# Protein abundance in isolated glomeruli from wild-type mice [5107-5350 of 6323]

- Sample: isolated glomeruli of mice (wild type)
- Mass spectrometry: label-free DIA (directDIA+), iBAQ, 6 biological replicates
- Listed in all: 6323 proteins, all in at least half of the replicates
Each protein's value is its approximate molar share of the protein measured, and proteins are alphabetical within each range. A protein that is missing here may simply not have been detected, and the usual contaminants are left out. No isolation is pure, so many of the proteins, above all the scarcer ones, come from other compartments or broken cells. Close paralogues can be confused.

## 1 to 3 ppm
gene,description
Abr,Active breakpoint cluster region-related protein
Abt1,Activator of basal transcription 1
Abtb2,Ankyrin repeat and BTB/POZ domain-containing protein 2
Acan,Aggrecan core protein
Acot4,Peroxisomal succinyl-coenzyme A thioesterase
Actr5,Actin-related protein 5
Afg2b,ATPase family gene 2 protein homolog B
Ahdc1,Transcription factor Gibbin
Akap1,"A-kinase anchor protein 1, mitochondrial"
Alkbh6,Probable RNA/DNA demethylase ALKBH6
Als2cl,ALS2 C-terminal-like protein
Ankrd11,Ankyrin repeat domain-containing protein 11
Ankrd27,Ankyrin repeat domain-containing protein 27
Arap2,"Arf-GAP with Rho-GAP domain, ANK repeat and PH domain-containing protein 2"
Arhgef28,Rho guanine nucleotide exchange factor 28
Arl2,ADP-ribosylation factor-like protein 2
Arl6ip4,ADP-ribosylation factor-like protein 6-interacting protein 4
Ascc2,Activating signal cointegrator 1 complex subunit 2
Atad2b,"ATPase family, AAA domain containing 2B"
Atf2,Cyclic AMP-dependent transcription factor ATF-2
Atf7ip,Activating transcription factor 7-interacting protein 1
Atrn,Attractin
Bhmt,Betaine--homocysteine S-methyltransferase 1
Birc6,Dual E2 ubiquitin-conjugating enzyme/E3 ubiquitin-protein ligase BIRC6
Bmal1,Basic helix-loop-helix ARNT-like protein 1
Ca3,Carbonic anhydrase 3
Cab39,Calcium-binding protein 39
Ccdc117,Coiled-coil domain-containing protein 117
Ccdc61,Centrosomal protein CCDC61
Cdyl,Chromodomain Y-like protein
Cebpb,CCAAT/enhancer-binding protein beta
Cfap20,Cilia- and flagella-associated protein 20
Chd3,DNA helicase
Chid1,Chitinase domain-containing protein 1
Ciao1,Probable cytosolic iron-sulfur protein assembly protein CIAO1
Clcn3,H(+)/Cl(-) exchange transporter 3
Cmss1,Protein CMSS1
Coq5,"2-methoxy-6-polyprenyl-1,4-benzoquinol methylase, mitochondrial"
Coq8a,"Atypical kinase COQ8A, mitochondrial"
Crmp1,Dihydropyrimidinase-related protein 1
Csf1,Macrophage colony-stimulating factor 1
Cul1,Cullin-1
Cyp26b1,Cytochrome P450 26B1
Cyp2s1,Cytochrome P450 2S1
Cyth2,Cytohesin-2
Dcp1a,mRNA-decapping enzyme 1A
Dcun1d1,DCN1-like protein 1
Ddx10,Probable ATP-dependent RNA helicase DDX10
Ddx31,ATP-dependent DNA helicase DDX31
Dgkb,Diacylglycerol kinase beta
Dgkh,Diacylglycerol kinase eta
Dis3,Exosome complex exonuclease RRP44
Dlk1,Protein delta homolog 1
Dph2,2-(3-amino-3-carboxypropyl)histidine synthase subunit 2
Dsp,Desmoplakin
Edem3,ER degradation-enhancing alpha-mannosidase-like protein 3
Eef1e1,Eukaryotic translation elongation factor 1 epsilon-1
Elp2,Elongator complex protein 2
Emb,Embigin
Ep400,E1A-binding protein p400
Erlec1,Endoplasmic reticulum lectin 1
Espn,Espin
Exosc9,Exosome complex component RRP45
F13a1,Coagulation factor XIII A chain
Fbn2,Fibrillin-2
Fgd6,"FYVE, RhoGEF and PH domain-containing protein 6"
Folh1,Glutamate carboxypeptidase 2
Gca,Grancalcin
Gm4952,Glycine N-acyltransferase-like protein
Gpatch8,G patch domain-containing protein 8
Gstk1,Glutathione S-transferase kappa 1
Hcar1,Hydroxycarboxylic acid receptor 1
Heatr5b,HEAT repeat-containing protein 5B
Hps6,BLOC-2 complex member HPS6
Hpse,Heparanase
Idua,Alpha-L-iduronidase
Ifi207,Interferon activated gene 207
Ifi47,GTP-binding protein
Ift74,Intraflagellar transport protein 74 homolog
Igtp,Immunity-related GTPase family M protein 3
Il2rg,Cytokine receptor common subunit gamma
Inpp5b,"Type II inositol 1,4,5-trisphosphate 5-phosphatase"
Inpp5d,"Phosphatidylinositol 3,4,5-trisphosphate 5-phosphatase 1"
Ints6,Integrator complex subunit 6
Irak1,Interleukin-1 receptor-associated kinase 1
Itgb3,Integrin beta-3
Jun,Transcription factor Jun
Kif13a,Kinesin-like protein KIF13A
Kif1b,Kinesin-like protein KIF1B
Kif1c,Kinesin-like protein KIF1C
Kifbp,KIF-binding protein
Klf4,Krueppel-like factor 4
Kmt2b,Histone-lysine N-methyltransferase 2B
Kri1,Protein KRI1 homolog
Krt8,"Keratin, type II cytoskeletal 8"
L3hypdh,Trans-L-3-hydroxyproline dehydratase
Leo1,RNA polymerase-associated protein LEO1
Lgmn,Legumain
Lmo2,Rhombotin-2
Lrba,Lipopolysaccharide-responsive and beige-like anchor protein
Magi3,"Membrane-associated guanylate kinase, WW and PDZ domain-containing protein 3"
Malt1,Mucosa-associated lymphoid tissue lymphoma translocation protein 1 homolog
Man1a2,"Mannosyl-oligosaccharide 1,2-alpha-mannosidase IB"
Map6,Microtubule-associated protein 6
Mapk8ip3,C-Jun-amino-terminal kinase-interacting protein 3
Masp1,Mannan-binding lectin serine protease 1
Mcf2l,Guanine nucleotide exchange factor DBS
Mcl1,Induced myeloid leukemia cell differentiation protein Mcl-1 homolog
Med25,Mediator of RNA polymerase II transcription subunit 25
Mettl7a1,Methyltransferase like 7A1
Mfap5,Microfibrillar-associated protein 5
Minpp1,Multiple inositol polyphosphate phosphatase 1
Mrps24,Small ribosomal subunit protein uS3m
Msl2,E3 ubiquitin-protein ligase MSL2
Mterf3,"Transcription termination factor 3, mitochondrial"
Mtm1,Myotubularin
Mtmr10,Myotubularin-related protein 10
Mtor,Serine/threonine-protein kinase mTOR
Mul1,Mitochondrial ubiquitin ligase activator of NFKB 1
Myo9b,Unconventional myosin-IXb
Ncbp1,Nuclear cap-binding protein subunit 1
Ncf4,Neutrophil cytosol factor 4
Ncoa2,Nuclear receptor coactivator 2
Ndufaf6,"NADH dehydrogenase (ubiquinone) complex I, assembly factor 6"
Necap1,Adaptin ear-binding coat-associated protein 1
Neil1,Endonuclease 8-like 1
Nfrkb,Nuclear factor related to kappa-B-binding protein
Nmnat3,Nicotinamide/nicotinic acid mononucleotide adenylyltransferase 3
Nod1,Nucleotide-binding oligomerization domain-containing protein 1
Npr2,Atrial natriuretic peptide receptor 2
Ofd1,Centriole and centriolar satellite protein OFD1
Otulin,Ubiquitin thioesterase otulin
P3h3,Prolyl 3-hydroxylase 3
Pank4,4'-phosphopantetheine phosphatase
Parg,Poly(ADP-ribose) glycohydrolase
Parp9,Protein mono-ADP-ribosyltransferase PARP9
Paxbp1,PAX3- and PAX7-binding protein 1
Pcdh18,Protocadherin 18
Pcsk1n,ProSAAS
Pde4d,"3',5'-cyclic-AMP phosphodiesterase 4D"
Pde4dip,Myomegalin
Phf23,PHD finger protein 23
Pi4ka,Phosphatidylinositol 4-kinase alpha
Pik3c3,Phosphatidylinositol 3-kinase catalytic subunit type 3
Pip5k1c,Phosphatidylinositol 4-phosphate 5-kinase type-1 gamma
Pnpla6,Patatin-like phospholipase domain-containing protein 6
Pold1,DNA polymerase delta catalytic subunit
Polr1e,DNA-directed RNA polymerase I subunit RPA49
Pom121,Nuclear envelope pore membrane protein POM 121
Ppdpf,Pancreatic progenitor cell differentiation and proliferation factor
Ppfibp2,Liprin-beta-2
Ppp2r5b,Serine/threonine-protein phosphatase 2A 56 kDa regulatory subunit beta isoform
Ppwd1,Peptidylprolyl isomerase domain and WD repeat-containing protein 1
Psmd8,26S proteasome non-ATPase regulatory subunit 8
Ptprb,Receptor-type tyrosine-protein phosphatase beta
Ptrh1,Probable peptidyl-tRNA hydrolase
Pus7,Pseudouridylate synthase 7 homolog
Pwwp2b,PWWP domain-containing protein 2B
Q5EBG8,Uncharacterized protein C1orf50 homolog
Q66JV7,Uncharacterized protein C8orf58 homolog
Q8R092,Protein C1orf43 homolog
Q9CQ90,Uncharacterized protein C9orf85 homolog
Qprt,Nicotinate-nucleotide pyrophosphorylase [carboxylating]
Qrsl1,"Glutamyl-tRNA(Gln) amidotransferase subunit A, mitochondrial"
Rassf1,Ras association domain-containing protein 1
Rbks,Ribokinase
Rdh13,Retinol dehydrogenase 13
Repin1,DNA-binding protein REPIN1
Ric8a,Chaperone Ric-8A
Rin1,Ras and Rab interactor 1
Riok1,Serine/threonine-protein kinase RIO1
Rps6ka5,Ribosomal protein S6 kinase alpha-5
Rptor,Regulatory-associated protein of mTOR
Sbno1,Protein strawberry notch homolog 1
Sclt1,Sodium channel and clathrin linker 1
Sel1l,Protein sel-1 homolog 1
Sepsecs,O-phosphoseryl-tRNA(Sec) selenium transferase
Setdb1,Histone-lysine N-methyltransferase SETDB1
Sh3bp5,SH3 domain-binding protein 5
Sh3bp5l,SH3 domain-binding protein 5-like
Shmt1,"Serine hydroxymethyltransferase, cytosolic"
Sin3a,Paired amphipathic helix protein Sin3a
Sirt1,NAD-dependent protein deacetylase sirtuin-1
Slc38a9,Neutral amino acid transporter 9
Sncaip,Synphilin-1
Snx33,Sorting nexin-33
Snx7,Sorting nexin-7
Sort1,Sortilin
Srcap,Snf2-related CREBBP activator protein
Srfbp1,Serum response factor-binding protein 1
Srrm1,Serine/arginine repetitive matrix protein 1
Stat5b,Signal transducer and activator of transcription 5B
Sugct,Succinyl-CoA:glutarate CoA-transferase
Supt7l,STAGA complex 65 subunit gamma
Tada2a,Transcriptional adapter 2-alpha
Taf5,Transcription initiation factor TFIID subunit 5
Tanc2,Protein TANC2
Taok2,Serine/threonine-protein kinase TAO2
Tbkbp1,TANK-binding kinase 1-binding protein 1
Tbx2,T-box transcription factor TBX2
Tdrd5,Tudor domain-containing protein 5
Tfdp2,Transcription factor Dp-2
Tfe3,Transcription factor E3
Tfeb,Transcription factor EB
Tgs1,Trimethylguanosine synthase
Thbs1,Thrombospondin-1
Tmcc3,Transmembrane and coiled-coil domain protein 3
Tmem120a,Transmembrane protein 120A
Tmem209,Transmembrane protein 209
Tmod1,Tropomodulin-1
Tmod2,Tropomodulin-2
Tnfaip2,Tumor necrosis factor alpha-induced protein 2
Tnip1,TNFAIP3-interacting protein 1
Traf2,TNF receptor-associated factor 2
Traf6,TNF receptor-associated factor 6
Trim26,Tripartite motif-containing protein 26
Trir,Telomerase RNA component interacting RNase
Trmt13,tRNA:m(4)X modification enzyme TRM13 homolog
Trmt61a,tRNA (adenine(58)-N(1))-methyltransferase catalytic subunit TRMT61A
Trpm4,Transient receptor potential cation channel subfamily M member 4
Ttc17,Tetratricopeptide repeat protein 17
Tut1,Speckle targeted PIP5K1A-regulated poly(A) polymerase
Tut7,Terminal uridylyltransferase 7
Txlng,Gamma-taxilin
Uba6,Ubiquitin-like modifier-activating enzyme 6
Ubr2,E3 ubiquitin-protein ligase UBR2
Ubr3,E3 ubiquitin-protein ligase UBR3
Usp12,Ubiquitin carboxyl-terminal hydrolase 12
Usp16,Ubiquitin carboxyl-terminal hydrolase 16
Usp3,Ubiquitin carboxyl-terminal hydrolase 3
Usp9x,Ubiquitin carboxyl-terminal hydrolase 9X
Uxs1,UDP-glucuronic acid decarboxylase 1
Vps13c,Intermembrane lipid transfer protein VPS13C
Vps37a,Vacuolar protein sorting-associated protein 37A
Vps50,Syndetin
Wdr11,WD repeat-containing protein 11
Wdr44,WD repeat-containing protein 44
Wdr45b,WD repeat domain phosphoinositide-interacting protein 3
Yaf2,YY1-associated factor 2
Zfand6,AN1-type zinc finger protein 6
Zfp62,Zinc finger protein 62
Zmym3,Zinc finger MYM-type protein 3
Znf592,Zinc finger protein 592
Zscan26,Zinc finger and SCAN domain-containing protein 26